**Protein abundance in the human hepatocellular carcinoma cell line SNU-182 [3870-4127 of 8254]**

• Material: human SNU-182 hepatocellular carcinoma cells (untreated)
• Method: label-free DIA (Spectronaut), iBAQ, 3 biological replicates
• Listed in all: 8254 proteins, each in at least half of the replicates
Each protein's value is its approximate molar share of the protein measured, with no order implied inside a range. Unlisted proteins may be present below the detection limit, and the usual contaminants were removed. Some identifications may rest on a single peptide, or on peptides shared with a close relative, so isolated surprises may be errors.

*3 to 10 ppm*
• Acyl-coenzyme A thioesterase 8 (ACOT8)
• Long-chain-fatty-acid--CoA ligase 1 (ACSL1)
• Actin filament-associated protein 1 (AFAP1)
• Serine/threonine-protein phosphatase 6 regulatory ankyrin repeat subunit A (ANKRD28)
• AP-1 complex subunit sigma-3 (AP1S3)
• Rho GTPase-activating protein 35 (ARHGAP35)
• Rho guanine nucleotide exchange factor 16 (ARHGEF16)
• Rho guanine nucleotide exchange factor 18 (ARHGEF18)
• Sarcoplasmic/endoplasmic reticulum calcium ATPase regulator ARLN (ARLN)
• Armadillo repeat-containing protein 8 (ARMC8)
• Splicing regulator ARVCF (ARVCF)
• Arf-GAP with SH3 domain, ANK repeat and PH domain-containing protein 1 (ASAP1)
• Atlastin-1 (ATL1)
• Calcium-transporting ATPase type 2C member 1 (ATP2C1)
• ATP synthase mitochondrial F1 complex assembly factor 1 (ATPAF1)
• Beta-1,4-galactosyltransferase 7 (B4GALT7)
• BRISC and BRCA1-A complex member 1 (BABAM1)
• B-cell receptor-associated protein 29 (BCAP29)
• BET1-like protein (BET1L)
• BRI3-binding protein (BRI3BP)
• Complement C4-A (C4A)
• Uncharacterized protein C4orf36 (C4orf36)
• Calmodulin-regulated spectrin-associated protein 2 (CAMSAP2)
• Coiled-coil domain-containing protein 127 (CCDC127)
• Coiled-coil domain-containing protein 137 (CCDC137)
• Coiled-coil domain-containing protein 80 (CCDC80)
• CD81 antigen (CD81)
• CDC42 small effector protein 2 (CDC42SE2)
• Phosphatidate cytidylyltransferase 2 (CDS2)
• Centrosomal protein of 41 kDa (CEP41)
• Ceramide transfer protein (CERT1)
• Chromodomain-helicase-DNA-binding protein 1-like (CHD1L)
• Rab proteins geranylgeranyltransferase component A 1 (CHM)
• Charged multivesicular body protein 7 (CHMP7)
• Tetranectin (CLEC3B)
• Conserved oligomeric Golgi complex subunit 3 (COG3)
• Conserved oligomeric Golgi complex subunit 4 (COG4)
• Conserved oligomeric Golgi complex subunit 6 (COG6)
• Collagen alpha-2(IV) chain (COL4A2)
• COMM domain-containing protein 6 (COMMD6)
• COMM domain-containing protein 9 (COMMD9)
• 2-methoxy-6-polyprenyl-1,4-benzoquinol methylase, mitochondrial (COQ5)
• Atypical kinase COQ8B, mitochondrial (COQ8B)
• Carboxypeptidase A4 (CPA4)
• Cullin-4A (CUL4A)
• Cytohesin-1 (CYTH1)
• Lariat debranching enzyme (DBR1)
• DDB1- and CUL4-associated factor 16 (DCAF16)
• ATP-dependent RNA helicase DDX51 (DDX51)
• Decreased expression in renal and prostate cancer protein (DERPC)
• Desumoylating isopeptidase 1 (DESI1)
• Pre-mRNA-splicing factor ATP-dependent RNA helicase PRP16 (DHX38)
• Putative ATP-dependent RNA helicase DHX57 (DHX57)
• Distal membrane-arm assembly complex protein 2 (DMAC2)
• ATP synthase subunit s, mitochondrial (DMAC2L)
• DNA methyltransferase 1-associated protein 1 (DMAP1)
• DnaJ homolog subfamily B member 2 (DNAJB2)
• DnaJ homolog subfamily C member 1 (DNAJC1)
• DnaJ homolog subfamily C member 13 (DNAJC13)
• DnaJ homolog subfamily C member 17 (DNAJC17)
• Diphthine methyl ester synthase (DPH5)
• Dipeptidyl peptidase 9 (DPP9)
• Cytoplasmic dynein 1 intermediate chain 1 (DYNC1I1)
• Enoyl-CoA hydratase domain-containing protein 3, mitochondrial (ECHDC3)
• Evolutionarily conserved signaling intermediate in Toll pathway, mitochondrial (ECSIT)
• Selenocysteine-specific elongation factor (EEFSEC)
• Egl nine homolog 1 (EGLN1)
• EH domain-binding protein 1 (EHBP1)
• Eukaryotic translation initiation factor 5A-2 (EIF5A2)
• Ectoderm-neural cortex protein 1 (ENC1)
• Endonuclease G, mitochondrial (ENDOG)
• GTPase Era, mitochondrial (ERAL1)
• Ergosterol biosynthetic protein 28 homolog (ERG28)
• Endoplasmic reticulum-Golgi intermediate compartment protein 2 (ERGIC2)
• ERI1 exoribonuclease 3 (ERI3)
• Protein FAM210A (FAM210A)
• FERM, ARHGEF and pleckstrin domain-containing protein 1 (FARP1)
• FAST kinase domain-containing protein 2, mitochondrial (FASTKD2)
• FAST kinase domain-containing protein 5, mitochondrial (FASTKD5)
• Folliculin (FLCN)
• Protein FRA10AC1 (FRA10AC1)
• tRNA (cytidine(32)/guanosine(34)-2'-O)-methyltransferase (FTSJ1)
• Tissue alpha-L-fucosidase (FUCA1)
• Gigaxonin (GAN)
• DNA replication complex GINS protein PSF2 (GINS2)
• DNA replication complex GINS protein SLD5 (GINS4)
• Glucocorticoid-induced transcript 1 protein (GLCCI1)
• Glomulin (GLMN)
• Glycosyltransferase 8 domain-containing protein 1 (GLT8D1)
• Glypican-6 (GPC6)
• G-protein coupled receptor family C group 5 member C (GPRC5C)
• General transcription factor IIH subunit 2 (GTF2H2)
• GTP-binding protein 10 (GTPBP10)
• Hyaluronan and proteoglycan link protein 1 (HAPLN1)
• Histone deacetylase 7 (HDAC7)
• Lymphoid-specific helicase (HELLS)
• Hypermethylated in cancer 2 protein (HIC2)
• Homer protein homolog 1 (HOMER1)
• GTPase HRas (HRAS)
• 3-keto-steroid reductase/17-beta-hydroxysteroid dehydrogenase 7 (HSD17B7)
• Intraflagellar transport protein 22 homolog (IFT22)
• Insulin-like growth factor-binding protein 3 (IGFBP3)
• NF-kappa-B essential modulator (IKBKG)
• Protein IMPACT (IMPACT)
• Iron-responsive element-binding protein 2 (IREB2)
• Iron-sulfur cluster assembly 2 homolog, mitochondrial (ISCA2)
• Integrin beta-4 (ITGB4)
• Integral membrane protein 2C (ITM2C)
• Kelch repeat and BTB domain-containing protein 12 (KBTBD12)
• E3 ubiquitin-protein ligase KCMF1 (KCMF1)
• Keratinocyte-associated transmembrane protein 2 (KCT2)
• Lysine-specific demethylase 3B (KDM3B)
• 3-ketodihydrosphingosine reductase (KDSR)
• Kinesin-like protein KIF2C (KIF2C)
• Chromosome-associated kinesin KIF4A (KIF4A)
• Lysine-rich nucleolar protein 1 (KNOP1)
• Inner nuclear membrane protein Man1 (LEMD3)
• DNA ligase 1 (LIG1)
• LLGL scribble cell polarity complex component 2 (LLGL2)
• Lipopolysaccharide-responsive and beige-like anchor protein (LRBA)
• Leucine-rich repeat-containing protein 20 (LRRC20)
• Leucine-rich repeat-containing protein 58 (LRRC58)
• Lipolysis-stimulated lipoprotein receptor (LSR)
• Latexin (LXN)
• Leucine-zipper-like transcriptional regulator 1 (LZTR1)
• ADP-ribose glycohydrolase MACROD1 (MACROD1)
• Melanoma-associated antigen D1 (MAGED1)
• Amine oxidase [flavin-containing] B (MAOB)
• Mitogen-activated protein kinase 8 (MAPK8)
• Methylcrotonoyl-CoA carboxylase subunit alpha, mitochondrial (MCCC1)
• Mediator of RNA polymerase II transcription subunit 17 (MED17)
• E3 ubiquitin-protein ligase makorin-2 (MKRN2)
• Protein ENL (MLLT1)
• Protein MON2 homolog (MON2)
• Mortality factor 4-like protein 1 (MORF4L1)
• 55 kDa erythrocyte membrane protein (MPP1)
• MRG/MORF4L-binding protein (MRGBP)
• Large ribosomal subunit protein uL30m (MRPL30)
• Large ribosomal subunit protein bL32m (MRPL32)
• Methionine-R-sulfoxide reductase B2, mitochondrial (MSRB2)
• Methionine synthase (MTR)
• Matrix-remodeling-associated protein 7 (MXRA7)
• Unconventional myosin-XVIIIa (MYO18A)
• N-alpha-acetyltransferase 35, NatC auxiliary subunit (NAA35)
• Nuclear receptor corepressor 1 (NCOR1)
• Protein NDRG2 (NDRG2)
• Merlin (NF2)
• Nucleoside diphosphate kinase 6 (NME6)
• Protein odr-4 homolog (ODR4)
• Oxidative stress-induced growth inhibitor 1 (OSGIN1)
• Protein PAT1 homolog 1 (PATL1)
• Protein PAXX (PAXX)
• PCI domain-containing protein 2 (PCID2)
• Choline-phosphate cytidylyltransferase A (PCYT1A)
• Programmed cell death protein 4 (PDCD4)
• Phosducin-like protein (PDCL)
• Phosphatidylethanolamine N-methyltransferase (PEMT)
• GPI-anchor transamidase component PIGU (PIGU)
• Phosphatidylinositol 3-kinase catalytic subunit type 3 (PIK3C3)
• Phosphatidylinositol 3-kinase regulatory subunit alpha (PIK3R1)
• Lysosomal phospholipase A and acyltransferase (PLA2G15)
• 1-phosphatidylinositol 4,5-bisphosphate phosphodiesterase beta-3 (PLCB3)
• Perilipin-2 (PLIN2)
• DNA-directed RNA polymerase I subunit RPA1 (POLR1A)
• DNA-directed RNA polymerase II subunit RPB11-a (POLR2J)
• DNA-directed RNA polymerase III subunit RPC6 (POLR3F)
• POU domain, class 2, transcription factor 1 (POU2F1)
• Serine/threonine-protein phosphatase 1 regulatory subunit 10 (PPP1R10)
• RelA-associated inhibitor (PPP1R13L)
• Serine/threonine-protein phosphatase 4 regulatory subunit 3B (PPP4R3B)
• Serine/threonine-protein kinase PRP4 homolog (PRP4K)
• Pre-mRNA-processing factor 39 (PRPF39)
• Receptor-type tyrosine-protein phosphatase F (PTPRF)
• Pseudouridine-5'-phosphatase (PUDP)
• Pseudouridylate synthase 1 homolog (PUS1)
• Putative CNGA1-overlapping antisense gene protein (Q8IZM0)
• Sulfhydryl oxidase 2 (QSOX2)
• Rab11 family-interacting protein 1 (RAB11FIP1)
• Ras-related protein Rab-4B (RAB4B)
• Ras-related protein Rab-6C (RAB6C)
• Ras-related protein Rab-8B (RAB8B)
• Rab9 effector protein with kelch motifs (RABEPK)
• RAF proto-oncogene serine/threonine-protein kinase (RAF1)
• Ran-binding protein 9 (RANBP9)
• Ras GTPase-activating protein 3 (RASA3)
• Ras association domain-containing protein 8 (RASSF8)
• Recombining binding protein suppressor of hairless (RBPJ)
• REST corepressor 1 (RCOR1)
• RNA ligase 1 (RLIG1)
• Required for meiotic nuclear division protein 1 homolog (RMND1)
• Rho-associated protein kinase 1 (ROCK1)
• Ribosomal protein S6 kinase alpha-5 (RPS6KA5)
• Ribosomal protein S6 kinase beta-2 (RPS6KB2)
• Ribosomal RNA processing protein 36 homolog (RRP36)
• Remodeling and spacing factor 1 (RSF1)
• Selenocysteine lyase (SCLY)
• Protein SDA1 homolog (SDAD1)
• Epimerase family protein SDR39U1 (SDR39U1)
• Vesicle transport protein SFT2C (SFT2D3)
• Sideroflexin-2 (SFXN2)
• SH3 domain-binding glutamic acid-rich-like protein 2 (SH3BGRL2)
• SH3 domain-binding protein 1 (SH3BP1)
• SHC-transforming protein 1 (SHC1)
• Paired amphipathic helix protein Sin3a (SIN3A)
• Zinc transporter SLC39A7 (SLC39A7)
• Mothers against decapentaplegic homolog 3 (SMAD3)
• SPRY domain-containing protein 7 (SPRYD7)
• Serine racemase (SRR)
• STING ER exit protein (STEEP1)
• Serine/threonine-protein kinase 17A (STK17A)
• Striatin-interacting protein 1 (STRIP1)
• Syntaxin-binding protein 6 (STXBP6)
• Sulfotransferase 1A1 (SULT1A1)
• Tapasin (TAPBP)
• TATA-box-binding protein (TBP)
• Telomeric repeat-binding factor 2-interacting protein 1 (TERF2IP)
• Testis-expressed protein 36 (TEX36)
• TGF-beta receptor type-1 (TGFBR1)
• THO complex subunit 5 (THOC5)
• Mitochondrial import inner membrane translocase subunit Tim21 (TIMM21)
• Mitochondrial import inner membrane translocase subunit Tim22 (TIMM22)
• Tight junction protein 2 (TJP2)
• Transducin-like enhancer protein 1 (TLE1)
• TLE family member 5 (TLE5)
• Talin-2 (TLN2)
• Translation machinery-associated protein 16 (TMA16)
• Protein TMED8 (TMED8)
• Transportin-3 (TNPO3)
• Tubulin polymerization-promoting protein family member 3 (TPPP3)
• Tumor protein p63-regulated gene 1-like protein (TPRG1L)
• Trafficking protein particle complex subunit 6B (TRAPPC6B)
• E3 ubiquitin/ISG15 ligase TRIM25 (TRIM25)
• E3 ubiquitin-protein ligase TRIM32 (TRIM32)
• E3 ubiquitin-protein ligase TRIM41 (TRIM41)
• Thyroid receptor-interacting protein 11 (TRIP11)
• tRNA-splicing endonuclease subunit Sen15 (TSEN15)
• Testis-specific Y-encoded-like protein 1 (TSPYL1)
• Tetratricopeptide repeat protein 27 (TTC27)
• Tetratricopeptide repeat protein 5 (TTC5)
• tRNA wybutosine-synthesizing protein 5 (TYW5)
• Uracil-DNA glycosylase (UNG)
• Uracil phosphoribosyltransferase homolog (UPRT)
• Ubiquinol-cytochrome-c reductase complex assembly factor 3 (UQCC3)
• Ubiquitin carboxyl-terminal hydrolase 48 (USP48)
• Vacuolar protein sorting-associated protein 51 homolog (VPS51)
• Vacuolar protein sorting-associated protein 52 homolog (VPS52)
• WASH complex subunit 5 (WASHC5)
• WD repeat domain phosphoinositide-interacting protein 3 (WDR45B)
• WD repeat-containing protein 74 (WDR74)
• Pre-mRNA-splicing regulator WTAP (WTAP)
• Xyloside xylosyltransferase 1 (XXYLT1)
• Carbohydrate deacetylase (YDJC)
• Protein YIPF1 (YIPF1)
• Zinc finger MYM-type protein 3 (ZMYM3)
• Zinc finger protein 185 (ZNF185)
• Zinc finger protein 281 (ZNF281)
• E3 ubiquitin-protein ligase ZNF598 (ZNF598)
• Protein ZNRD2 (ZNRD2)